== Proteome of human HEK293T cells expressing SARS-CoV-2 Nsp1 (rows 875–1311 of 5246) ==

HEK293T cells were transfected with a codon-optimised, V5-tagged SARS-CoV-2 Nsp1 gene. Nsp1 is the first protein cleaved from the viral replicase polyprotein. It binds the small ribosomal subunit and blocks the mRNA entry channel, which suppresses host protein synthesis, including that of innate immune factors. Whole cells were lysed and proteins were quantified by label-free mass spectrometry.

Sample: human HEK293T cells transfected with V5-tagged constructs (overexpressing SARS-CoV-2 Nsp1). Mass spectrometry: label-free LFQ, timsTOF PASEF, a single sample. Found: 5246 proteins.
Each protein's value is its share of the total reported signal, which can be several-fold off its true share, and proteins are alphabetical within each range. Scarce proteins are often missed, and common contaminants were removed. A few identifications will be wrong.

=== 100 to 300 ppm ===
ATP-binding cassette sub-family F member 1 (ABCF1); Acetyl-CoA carboxylase 1 (ACACA); Short/branched chain specific acyl-CoA dehydrogenase, mitochondrial (ACADSB); Fatty acid CoA ligase Acsl3 (ACSL3); Alpha-actinin-1 (ACTN1); Actin-related protein 2 (ACTR2); Alcohol dehydrogenase class-3 (ADH5); Adipose-secreted signaling protein (ADISSP); Mitochondrial inner membrane m-AAA protease component AFG3L2 (AFG3L2); Glycogen debranching enzyme (AGL); S-adenosylhomocysteine hydrolase-like protein 1 (AHCYL1); Adenylate kinase 4, mitochondrial (AK4).
A-kinase anchor protein 1, mitochondrial (AKAP1); Proline-rich AKT1 substrate 1 (AKT1S1); Delta-1-pyrroline-5-carboxylate dehydrogenase, mitochondrial (ALDH4A1); Ankyrin-3 (ANK3); Annexin A11 (ANXA11); AP-2 complex subunit alpha-2 (AP2A2); Methylthioribulose-1-phosphate dehydratase (APIP); Adipocyte plasma membrane-associated protein (APMAP); DCC-interacting protein 13-alpha (APPL1); Coatomer subunit delta (ARCN1); Rho GTPase-activating protein 17 (ARHGAP17); Sodium/potassium-transporting ATPase subunit beta-3 (ATP1B3).
Sarcoplasmic/endoplasmic reticulum calcium ATPase 2 (ATP2A2); Plasma membrane calcium-transporting ATPase 1 (ATP2B1); V-type proton ATPase subunit E 1 (ATP6V1E1); BRISC and BRCA1-A complex member 2 (BABAM2); Tyrosine-protein kinase BAZ1B (BAZ1B); Bleomycin hydrolase (BLMH); Lys-63-specific deubiquitinase BRCC36 (BRCC3); Bromodomain-containing protein 2 (BRD2); eIF5-mimic protein 2 (BZW1); Calpain-2 catalytic subunit (CAPN2); Calpain small subunit 1 (CAPNS1); Caprin-1 (CAPRIN1).
F-actin-capping protein subunit alpha-1 (CAPZA1); Histone-arginine methyltransferase CARM1 (CARM1); CD99 antigen (CD99); Cyclin-dependent kinase inhibitor 2A (CDKN2A/CDKN2B); Ceramide synthase 2 (CERS2); MICOS complex subunit MIC19 (CHCHD3); Charged multivesicular body protein 4b (CHMP4B); Cytoskeleton-associated protein 5 (CKAP5); Clathrin interactor 1 (CLINT1); CCHC-type zinc finger nucleic acid binding protein (CNBP); CCR4-NOT transcription complex subunit 1 (CNOT1); Catechol O-methyltransferase (COMT).
Coatomer subunit epsilon (COPE); Coatomer subunit gamma-1 (COPG1); Coatomer subunit gamma-2 (COPG2); COP9 signalosome complex subunit 2 (COPS2); COP9 signalosome complex subunit 3 (COPS3); COP9 signalosome complex subunit 6 (COPS6); 2-methoxy-6-polyprenyl-1,4-benzoquinol methylase, mitochondrial (COQ5); Coronin-7 (CORO7); Oxygen-dependent coproporphyrinogen-III oxidase, mitochondrial (CPOX); Casein kinase II subunit alpha' (CSNK2A2); Cleavage stimulation factor subunit 3 (CSTF3); Transcriptional repressor CTCF (CTCF).
Catenin alpha-1 (CTNNA1); Catenin beta-1 (CTNNB1); Cullin-4B (CUL4B); Cytochrome P450 20A1 (CYP20A1); CXXC motif containing zinc binding protein (CZIB); Aspartate--tRNA ligase, mitochondrial (DARS2); DAZ-associated protein 1 (DAZAP1); Acyl-CoA-binding protein (DBI); Drebrin (DBN1); DDB1- and CUL4-associated factor 16 (DCAF16); mRNA-decapping enzyme 1B (DCP1B); Dynactin subunit 1 (DCTN1).
L-xylulose reductase (DCXR); DDRGK domain-containing protein 1 (DDRGK1); ATP-dependent RNA helicase DDX19A (DDX19A); Probable ATP-dependent RNA helicase DDX20 (DDX20); ATP-dependent RNA helicase DDX50 (DDX50); ATP-dependent RNA helicase DDX54 (DDX54); ATP-dependent RNA helicase DHX30 (DHX30); Diablo IAP-binding mitochondrial protein (DIABLO); Death-inducer obliterator 1 (DIDO1); Dihydrolipoyllysine-residue succinyltransferase component of 2-oxoglutarate dehydrogenase complex, mitochondrial (DLST); DnaJ homolog subfamily C member 5 (DNAJC5); DNA (cytosine-5)-methyltransferase 1 (DNMT1).
Deoxyhypusine hydroxylase (DOHH); Cytoplasmic dynein 1 light intermediate chain 1 (DYNC1LI1); Dynein light chain 1, cytoplasmic (DYNLL1); Ethylmalonyl-CoA decarboxylase (ECHDC1); Proteasome adapter and scaffold protein ECM29 (ECPAS); Enhancer of mRNA-decapping protein 3 (EDC3); Endothelial differentiation-related factor 1 (EDF1); Translation initiation factor eIF2B subunit alpha (EIF2B1); Eukaryotic translation initiation factor 3 subunit D (EIF3D); Eukaryotic translation initiation factor 3 subunit E (EIF3E); Eukaryotic translation initiation factor 3 subunit K (EIF3K); Eukaryotic translation initiation factor 4 gamma 2 (EIF4G2).
Elongator complex protein 2 (ELP2); ER membrane protein complex subunit 1 (EMC1); Ribosomal RNA small subunit methyltransferase NEP1 (EMG1); Protein 4.1 (EPB41); Epoxide hydrolase 1 (EPHX1); Epsin-1 (EPN1); Serine/threonine-protein kinase/endoribonuclease IRE1 (ERN1); Extended synaptotagmin-1 (ESYT1); Eukaryotic peptide chain release factor subunit 1 (ETF1); Exosome complex component RRP43 (EXOSC8); Fumarylacetoacetase (FAH); Phenylalanine--tRNA ligase alpha subunit (FARSA).
F-box only protein 7 (FBXO7); Peptidyl-prolyl cis-trans isomerase FKBP1A (FKBP1A); Flotillin-2 (FLOT2); Alpha-ketoglutarate-dependent dioxygenase FTO (FTO); Ras GTPase-activating protein-binding protein 2 (G3BP2); Galactokinase (GALK1); Granule associated Rac and RHOG effector protein 1 (GARRE1); Gem-associated protein 5 (GEMIN5); Elongation factor G, mitochondrial (GFM1); Gamma-glutamylcyclotransferase (GGCT); DNA replication complex GINS protein PSF2 (GINS2); Alpha-galactosidase A (GLA).
Glycolipid transfer protein (GLTP); Glutamate dehydrogenase 1, mitochondrial (GLUD1); EKC/KEOPS complex subunit GON7 (GON7); Aspartate aminotransferase, mitochondrial (GOT2); G-patch domain and KOW motifs-containing protein (GPKOW); Phospholipid hydroperoxide glutathione peroxidase GPX4 (GPX4); GrpE protein homolog 1, mitochondrial (GRPEL1); Glutamate-rich WD repeat-containing protein 1 (GRWD1); Eukaryotic peptide chain release factor GTP-binding subunit ERF3A (GSPT1); Maleylacetoacetate isomerase (GSTZ1); General transcription factor II-I (GTF2I); Histone H1.10 (H1-10).
Histone deacetylase 2 (HDAC2); 5'-deoxynucleotidase HDDC2 (HDDC2); Vigilin (HDLBP); HEAT repeat-containing protein 3 (HEATR3); 3'-5' exoribonuclease HELZ2 (HELZ2); Probable E3 ubiquitin-protein ligase HERC1 (HERC1); Protein HEXIM1 (HEXIM1); Hydroxymethylglutaryl-CoA synthase, cytoplasmic (HMGCS1); High mobility group nucleosome-binding domain-containing protein 5 (HMGN5); Heterogeneous nuclear ribonucleoprotein H2 (HNRNPH2); Heterogeneous nuclear ribonucleoprotein U-like protein 1 (HNRNPUL1); Peroxisomal multifunctional enzyme type 2 (HSD17B4).
Heat shock 70 kDa protein 1-like (HSPA1L); 10 kDa heat shock protein, mitochondrial (HSPE1); 17S U2 SnRNP complex component HTATSF1 (HTATSF1); E3 ubiquitin-protein ligase HUWE1 (HUWE1); Isocitrate dehydrogenase [NAD] subunit gamma, mitochondrial (IDH3G); Intraflagellar transport protein 46 homolog (IFT46); Importin-11 (IPO11); Importin-4 (IPO4); Isochorismatase domain-containing protein 1 (ISOC1); Isovaleryl-CoA dehydrogenase, mitochondrial (IVD); Jupiter microtubule associated homolog 1 (JPT1); Jupiter microtubule associated homolog 2 (JPT2).
Kinesin-1 heavy chain (KIF5B); Kinesin light chain 1 (KLC1); Endoribonuclease LACTB2 (LACTB2); Ragulator complex protein LAMTOR5 (LAMTOR5); Delta(14)-sterol reductase LBR (LBR); Mitochondrial proton/calcium exchanger protein (LETM1); DNA ligase 1 (LIG1); Protein ERGIC-53 (LMAN1); Vesicular integral-membrane protein VIP36 (LMAN2); Leucine-rich repeat-containing protein 40 (LRRC40); Leucine-rich repeat and WD repeat-containing protein 1 (LRWD1); Protein LSM12 (LSM12).
U6 snRNA-associated Sm-like protein LSm2 (LSM2); Putative RNA-binding protein Luc7-like 1 (LUC7L); Cell growth-regulating nucleolar protein (LYAR); Mesencephalic astrocyte-derived neurotrophic factor (MANF); Microtubule-associated protein RP/EB family member 1 (MAPRE1); DNA replication licensing factor MCM2 (MCM2); NAD-dependent malic enzyme, mitochondrial (ME2); Mediator of RNA polymerase II transcription subunit 1 (MED1); Protein MIX23 (MIX23); MOB kinase activator 1B (MOB1B/MOB1A); U3 small nucleolar ribonucleoprotein protein MPP10 (MPHOSPH10); Mannose-6-phosphate isomerase (MPI).
Large ribosomal subunit protein uL13m (MRPL13); Large ribosomal subunit protein mL46 (MRPL46); Large ribosomal subunit protein mL50 (MRPL50); Small ribosomal subunit protein uS10m (MRPS10); Small ribosomal subunit protein mS34 (MRPS34); Small ribosomal subunit protein mS35 (MRPS35); Small ribosomal subunit protein uS7m (MRPS7); Small ribosomal subunit protein uS9m (MRPS9); DNA mismatch repair protein Msh2 (MSH2); DNA mismatch repair protein Msh6 (MSH6); Metastasis-associated protein MTA2 (MTA2); Monofunctional C1-tetrahydrofolate synthase, mitochondrial (MTHFD1L).
Exosome RNA helicase MTR4 (MTREX); c-Myc-binding protein (MYCBP); MYG1 exonuclease (MYG1); N-alpha-acetyltransferase 50 (NAA50); H/ACA ribonucleoprotein complex non-core subunit NAF1 (NAF1); Nucleosome assembly protein 1-like 4 (NAP1L4); Asparagine--tRNA ligase, cytoplasmic (NARS1); Condensin complex subunit 3 (NCAPG); Condensin complex subunit 2 (NCAPH); BOS complex subunit NCLN (NCLN); NADH dehydrogenase [ubiquinone] 1 beta subcomplex subunit 9 (NDUFB9); NADH-ubiquinone oxidoreductase 75 kDa subunit, mitochondrial (NDUFS1).
NADH dehydrogenase [ubiquinone] iron-sulfur protein 3, mitochondrial (NDUFS3); NADH dehydrogenase [ubiquinone] flavoprotein 2, mitochondrial (NDUFV2); Negative elongation factor B (NELFB); Nuclear transcription factor Y subunit alpha (NFYA); Neuroguidin (NGDN); Deaminated glutathione amidase (NIT1); 60S ribosomal export protein NMD3 (NMD3); Polynucleotide 5'-hydroxyl-kinase NOL9 (NOL9); Nucleolar protein 16 (NOP16); Cancer-related nucleoside-triphosphatase (NTPCR); Nucleobindin-1 (NUCB1); Nucleobindin-2 (NUCB2).
ADP-ribose pyrophosphatase, mitochondrial (NUDT9); Nuclear pore complex protein Nup133 (NUP133); Nuclear pore complex protein Nup155 (NUP155); Nuclear pore complex protein Nup160 (NUP160); Nucleoporin NUP188 (NUP188); Nuclear pore complex protein Nup205 (NUP205); Nuclear pore complex protein Nup214 (NUP214); Nuclear pore complex protein Nup98-Nup96 (NUP98); Oxysterol-binding protein 1 (OSBP); Prolyl 4-hydroxylase subunit alpha-1 (P4HA1); Protein kinase C and casein kinase substrate in neurons protein 2 (PACSIN2); Platelet-activating factor acetylhydrolase IB subunit beta (PAFAH1B1).
Platelet-activating factor acetylhydrolase IB subunit alpha1 (PAFAH1B3); POZ-, AT hook-, and zinc finger-containing protein 1 (PATZ1); Pterin-4-alpha-carbinolamine dehydratase (PCBD1); Poly(rC)-binding protein 1 (PCBP1); 28 kDa heat- and acid-stable phosphoprotein (PDAP1); Pyruvate dehydrogenase E1 component subunit alpha, somatic form, mitochondrial (PDHA1); PDZ and LIM domain protein 5 (PDLIM5); Sister chromatid cohesion protein PDS5 homolog A (PDS5A); Proline-, glutamic acid- and leucine-rich protein 1 (PELP1); Peroxisomal membrane protein PEX14 (PEX14); ATP-dependent 6-phosphofructokinase, muscle type (PFKM); ATP-dependent 6-phosphofructokinase, platelet type (PFKP).
Phosphopentomutase (PGM2); Glycerol-3-phosphate phosphatase (PGP); Membrane-associated progesterone receptor component 2 (PGRMC2); PHD finger protein 6 (PHF6); Phosphatidylinositol-binding clathrin assembly protein (PICALM); Phosphatidylinositol transfer protein alpha isoform (PITPNA); Phosphatidylinositol transfer protein beta isoform (PITPNB); Presequence protease, mitochondrial (PITRM1); Phospholipase A-2-activating protein (PLAA); Mitochondrial-processing peptidase subunit beta (PMPCB); Phosphomevalonate kinase (PMVK); Arginine/serine-rich protein PNISR (PNISR).
Pinin (PNN); Polymerase delta-interacting protein 2 (POLDIP2); DNA polymerase epsilon subunit 3 (POLE3); DNA-directed RNA polymerases I, II, and III subunit RPABC1 (POLR2E); DNA-directed RNA polymerases I, II, and III subunit RPABC3 (POLR2H); NADPH--cytochrome P450 reductase (POR); Peptidyl-prolyl cis-trans isomerase F, mitochondrial (PPIF); Peptidyl-prolyl cis-trans isomerase-like 1 (PPIL1); Protein phosphatase 1 regulatory subunit 7 (PPP1R7); Serine/threonine-protein phosphatase 5 (PPP5C); Peroxiredoxin-5, mitochondrial (PRDX5); Prolyl endopeptidase (PREP).
DNA primase small subunit (PRIM1); DNA primase large subunit (PRIM2); cAMP-dependent protein kinase type II-alpha regulatory subunit (PRKAR2A); Protein arginine N-methyltransferase 3 (PRMT3); Serine/threonine-protein kinase PRP4 homolog (PRP4K); U4/U6 small nuclear ribonucleoprotein Prp31 (PRPF31); Pre-mRNA-processing factor 6 (PRPF6); Prosaposin (PSAP); Proteasome subunit alpha type-3 (PSMA3); Proteasome subunit alpha type-4 (PSMA4); Proteasome subunit beta type-3 (PSMB3); 26S proteasome regulatory subunit 4 (PSMC1).
26S proteasome regulatory subunit 6A (PSMC3); 26S proteasome regulatory subunit 8 (PSMC5); 26S proteasome non-ATPase regulatory subunit 10 (PSMD10); 26S proteasome non-ATPase regulatory subunit 12 (PSMD12); 26S proteasome non-ATPase regulatory subunit 7 (PSMD7); Proteasome activator complex subunit 1 (PSME1); Polypyrimidine tract-binding protein 2 (PTBP2); Peptidyl-tRNA hydrolase 2, mitochondrial (PTRH2); Transcriptional activator protein Pur-alpha (PURA); Pseudouridylate synthase 7 homolog (PUS7); Glycogen phosphorylase, brain form (PYGB); Ras-related protein Rab-7a (RAB7A).
Ras-related C3 botulinum toxin substrate 1 (RAC1/RAC2); Double-strand-break repair protein rad21 homolog (RAD21); UV excision repair protein RAD23 homolog B (RAD23B); DNA repair protein RAD50 (RAD50); mRNA export factor RAE1 (RAE1); Histone-binding protein RBBP4 (RBBP4); E3 ubiquitin-protein ligase RBBP6 (RBBP6); RNA-binding protein 12B (RBM12B); RNA-binding protein 14 (RBM14); RNA-binding protein 15 (RBM15); RNA-binding protein 27 (RBM27); RNA-binding protein 3 (RBM3).
RNA-binding protein 39 (RBM39); Reticulocalbin-2 (RCN2); Radixin (RDX); Receptor expression-enhancing protein 5 (REEP5); Replication factor C subunit 4 (RFC4); RAD50-interacting protein 1 (RINT1); Ribosomal oxygenase 1 (RIOX1); Ribosomal oxygenase 2 (RIOX2); Regulator of MON1-CCZ1 complex (RMC1); E3 ubiquitin-protein ligase RNF114 (RNF114); E3 ubiquitin-protein ligase RING2 (RNF2); Ribonuclease inhibitor (RNH1).
Replication protein A 70 kDa DNA-binding subunit (RPA1); Large ribosomal subunit protein uL5 (RPL11); Large ribosomal subunit protein eL24 (RPL24); Large ribosomal subunit protein eL28 (RPL28); Regulation of nuclear pre-mRNA domain-containing protein 1A (RPRD1A); Small ribosomal subunit protein uS9 (RPS16); Small ribosomal subunit protein eS19 (RPS19); Small ribosomal subunit protein eS25 (RPS25); Small ribosomal subunit protein eS28 (RPS28); Small ribosomal subunit protein eS8 (RPS8); Ribosomal RNA processing protein 1 homolog B (RRP1B); Ribosome biogenesis regulatory protein homolog (RRS1).
Remodeling and spacing factor 1 (RSF1); Protein S100-A13 (S100A13); SUMO-activating enzyme subunit 1 (SAE1); Deoxynucleoside triphosphate triphosphohydrolase SAMHD1 (SAMHD1); Sorting and assembly machinery component 50 homolog (SAMM50); Small COPII coat GTPase SAR1A (SAR1A); U4/U6.U5 tri-snRNP-associated protein 1 (SART1); Secretory carrier-associated membrane protein 3 (SCAMP3); Sec1 family domain-containing protein 1 (SCFD1); Short coiled-coil protein (SCOC); Protein transport protein Sec23B (SEC23B); Protein transport protein Sec24B (SEC24B).
Protein transport protein Sec31A (SEC31A); Translocation protein SEC63 homolog (SEC63); Selenide, water dikinase 1 (SEPHS1); Septin-11 (SEPTIN11); Splicing factor 3A subunit 1 (SF3A1); SH3 and PX domain-containing protein 2A (SH3PXD2A); Superkiller complex protein 2 (SKIC2); Excitatory amino acid transporter 1 (SLC1A3); Neutral amino acid transporter B(0) (SLC1A5); Mitochondrial adenyl nucleotide antiporter SLC25A24 (SLC25A24); ADP/ATP translocase 1 (SLC25A4); SWI/SNF-related matrix-associated actin-dependent regulator of chromatin subfamily A member 4 (SMARCA4).
SWI/SNF-related matrix-associated actin-dependent regulator of chromatin subfamily A member 5 (SMARCA5); Structural maintenance of chromosomes protein 1A (SMC1A); Structural maintenance of chromosomes protein 4 (SMC4); Sorbitol dehydrogenase (SORD); C-Jun-amino-terminal kinase-interacting protein 4 (SPAG9); Sepiapterin reductase (SPR); Sorcin (SRI); Signal recognition particle 9 kDa protein (SRP9); Signal recognition particle receptor subunit alpha (SRPRA); Serine/arginine repetitive matrix protein 1 (SRRM1); Serrate RNA effector molecule homolog (SRRT); Serine/arginine-rich splicing factor 6 (SRSF6).
Single-stranded DNA-binding protein, mitochondrial (SSBP1); Cohesin subunit SA-2 (STAG2); E3 ubiquitin-protein ligase CHIP (STUB1); Syntaxin-12 (STX12); Succinate--CoA ligase [ADP-forming] subunit beta, mitochondrial (SUCLA2); Protein SGT1 homolog (SUGT1); Inactive C-alpha-formylglycine-generating enzyme 2 (SUMF2); Transcription elongation factor SPT5 (SUPT5H); Tubulin folding cofactor B (TBCB); Tubulin-specific chaperone E (TBCE); Transducin beta-like protein 2 (TBL2); FAST kinase domain-containing protein 4 (TBRG4).
Terminal nucleotidyltransferase 4B (TENT4B); Testis-expressed protein 10 (TEX10); Transferrin receptor protein 1 (TFRC); THO complex subunit 2 (THOC2); THO complex subunit 5 (THOC5); THO complex subunit 6 (THOC6); Thyroid hormone receptor-associated protein 3 (THRAP3); Nucleolysin TIAR (TIAL1); Mitochondrial import inner membrane translocase subunit TIM44 (TIMM44); Mitochondrial import inner membrane translocase subunit TIM50 (TIMM50); Translation machinery-associated protein 16 (TMA16); Transmembrane emp24 domain-containing protein 7 (TMED7).
Transportin-1 (TNPO1); Transportin-3 (TNPO3); Target of Myb1 membrane trafficking protein (TOM1); DNA topoisomerase 2-beta (TOP2B); Tumor protein D54 (TPD52L2); Thiopurine S-methyltransferase (TPMT); Translin (TSN); Tubulin beta-2B chain (TUBB2B/TUBB2A); Tubulin beta-4A chain (TUBB4A); Twinfilin-2 (TWF2); Thioredoxin domain-containing protein 12 (TXNDC12); U2 snRNP-associated SURP motif-containing protein (U2SURP).
Ubiquitin-like modifier-activating enzyme 6 (UBA6); Ubiquitin-conjugating enzyme E2 D3 (UBE2D3/UBE2D2); Ubiquitin-conjugating enzyme E2 K (UBE2K); Ubiquitin-conjugating enzyme E2 N (UBE2N); UBX domain-containing protein 7 (UBXN7); Ubiquitin carboxyl-terminal hydrolase isozyme L5 (UCHL5); Ubiquitin-fold modifier-conjugating enzyme 1 (UFC1); UTP--glucose-1-phosphate uridylyltransferase (UGP2); Regulator of nonsense transcripts 1 (UPF1); Cytochrome b-c1 complex subunit 6, mitochondrial (UQCRH/UQCRHL); Cytochrome b-c1 complex subunit 8 (UQCRQ); Ubiquitin carboxyl-terminal hydrolase 14 (USP14).
Ubiquitin carboxyl-terminal hydrolase 5 (USP5); Ubiquitin carboxyl-terminal hydrolase 7 (USP7); Ubiquitin carboxyl-terminal hydrolase 9X (USP9X); U3 small nucleolar RNA-associated protein 15 homolog (UTP15); U3 small nucleolar RNA-associated protein 4 homolog (UTP4); Protein VAC14 homolog (VAC14); Vesicle-associated membrane protein-associated protein A (VAPA); Prefoldin subunit 3 (VBP1); Non-selective voltage-gated ion channel VDAC3 (VDAC3); Intermembrane lipid transfer protein VPS13C (VPS13C); Vacuolar protein sorting-associated protein 26A (VPS26A); Vacuolar protein sorting-associated protein 4A (VPS4A).
WD repeat-containing protein 18 (WDR18); WD repeat-containing protein 19 (WDR19); WD repeat-containing protein 82 (WDR82); Exportin-5 (XPO5); DNA repair protein XRCC1 (XRCC1); YLP motif-containing protein 1 (YLPM1); YTH domain-containing family protein 2 (YTHDF2); 14-3-3 protein eta (YWHAH); Zinc finger CCCH domain-containing protein 15 (ZC3H15); Zinc finger CCCH domain-containing protein 18 (ZC3H18); Zinc finger CCCH-type antiviral protein 1 (ZC3HAV1); Zinc finger RNA-binding protein (ZFR).
CAAX prenyl protease 1 homolog (ZMPSTE24); Zinc finger MYM-type protein 3 (ZMYM3); DBIRD complex subunit ZNF326 (ZNF326); Zinc finger Ran-binding domain-containing protein 2 (ZRANB2); Centromere/kinetochore protein zw10 homolog (ZW10).